Title: nanE – Putative N-acetylmannosamine-6-phosphate 2-epimerase in Escherichia coli [P0A761]

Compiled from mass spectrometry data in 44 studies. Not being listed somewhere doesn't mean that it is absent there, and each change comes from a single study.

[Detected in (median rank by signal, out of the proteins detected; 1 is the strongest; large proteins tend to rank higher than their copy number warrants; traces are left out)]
- cultured cells (Escherichia coli with Escherichia virus T7) | rank 610 of 2700 (1 study)
- cultured cells | rank 900 of 1900 (35 studies, middle half 540 to 1100)
- cultured cells (Escherichia coli with Piromyces finnis) | rank 950 of 1600 (1 study)
- cultured cells (Escherichia coli with Escherichia phage hildybeyeler) | rank 1200 of 2400 (1 study)
- biofilm | rank 1300 of 2100 (2 studies, 1100 to 1400)

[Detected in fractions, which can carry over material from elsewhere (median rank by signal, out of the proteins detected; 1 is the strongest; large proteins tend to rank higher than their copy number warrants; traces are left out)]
- cultured cells, insoluble fraction | rank 510 of 1900 (1 study)

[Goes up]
- Escherichia coli MG1655 cells grown in LB | dnaKJ deletion vs wild type | 2.6-fold (n=2)
- Escherichia coli MG1655 cells grown in LB | dnaKJ and lon deletion vs wild type | 1.5-fold (n=2)
- Escherichia coli K-12 cells | editing-deficient IleRS vs wild-type IleRS, both with clpB deletion and valine added | 1.7-fold (n=4)
- Escherichia coli K-12 cells | editing-deficient IleRS vs wild-type IleRS, both with clpB deletion and norvaline added | 1.6-fold (n=4)
- uropathogenic Escherichia coli CFT073 cells grown in MOPS glucose minimal medium | fur ryhB double deletion vs wild type, anaerobic growth | 1.6-fold (n=3)
- Escherichia coli K-12 cultures grown in LB | carbon starvation (4 h in M9 salts without carbon) vs exponential growth in LB | 3.5-fold (n=2)
- Escherichia coli K-12 MG1655 cells grown in Gutnick minimal medium and nitrogen-starved for 24 h | hfq deletion vs wild type | 1.6-fold (n=3)
- engineered formatotrophic Escherichia coli K4 strains | evolved K4Me1 vs K4e parental strain | 8.3-fold (n=3)
- engineered formatotrophic Escherichia coli K4 strains | evolved K4Me2 vs K4e parental strain | 7.4-fold (n=3)
- Escherichia coli BLR(DE3) cells grown in Luria Bertani broth | stationary phase (22 h) vs exponential phase (3 h) | 3.8-fold (n=5)

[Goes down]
- Escherichia coli K-12 cells growing in LB | 90 min outgrowth vs stationary phase (0 min) | 4.2-fold (n=2)
- Escherichia coli ATCC 25922 grown to early stationary phase in Mueller-Hinton broth | nitroxoline-resistant mutant M1 vs wild type | 1.6-fold (n=4)
- Escherichia coli ATCC 25922 grown to early stationary phase in Mueller-Hinton broth | nitroxoline-resistant mutant M7 vs wild type | 2-fold (n=4)
- Escherichia coli ATCC 25922 grown to early stationary phase in Mueller-Hinton broth | nitroxoline-resistant mutant M10 vs wild type | 1.8-fold (n=4)
- Escherichia coli BW25113 cells grown anaerobically in LB with nitrate | tusA deletion vs wild type | 1.9-fold (n=3)
- Escherichia coli BW25113 cells grown in Mueller Hinton broth, exponential phase | tolC ybjP double deletion vs wild type, exponential phase | 2-fold (n=3)
- Escherichia coli BW25113 cells grown in Mueller Hinton broth, stationary phase | tolC ybjP double deletion vs wild type, stationary phase | 1.6-fold (n=3)